gld-2 – Poly(A) RNA polymerase gld-2 in Caenorhabditis elegans [O17087]

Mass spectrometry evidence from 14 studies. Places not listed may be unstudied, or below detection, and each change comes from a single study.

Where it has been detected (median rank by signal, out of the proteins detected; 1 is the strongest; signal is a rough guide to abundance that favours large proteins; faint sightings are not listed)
young adult; no. 1100 of 5400 (1 study)
whole animal; no. 2200 of 5500 (2 studies, 2100 to 2300)
gonad; no. 1700 of 2500 (1 study)
whole organism; no. 2400 of 4500 (3 studies, 1800 to 3400)
whole body; no. 2700 of 5100 (2 studies, 2600 to 2800)

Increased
200 µg/mL silica nanoparticles vs water mock control — whole 4-day-old adult Caenorhabditis elegans EG1285 unc-47p::GFP GABAergic reporter worms — 1.6× (n=6)

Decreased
day 6 vs day 0, wild type — insoluble protein aggregates from Caenorhabditis elegans — 5.5× (n=3)
day 15 vs day 1 of adulthood, wild type — whole adult C. elegans worms — 5.2× (n=4)
adult day 12 vs adult day 2, both control RNAi — whole adult Caenorhabditis elegans worms fed E. coli HT115 — 1.8× (n=5)

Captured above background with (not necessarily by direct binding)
MEG-1::GFP pull-down vs untagged N2 control — anti-GFP pull-downs from embryos of Caenorhabditis elegans — 4.2× (n=2)
UV-crosslinked vs non-crosslinked oligo(dT) capture, vhl-1(ok161) mutant — oligo(dT) pull-downs from young adult vhl-1(ok161) mutant Caenorhabditis elegans worms — 7× (n=2)

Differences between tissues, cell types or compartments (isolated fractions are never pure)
gonad vs intestine, tissue pooled from five worms — Caenorhabditis elegans — quantified only in gonad, 5 worms (n=4)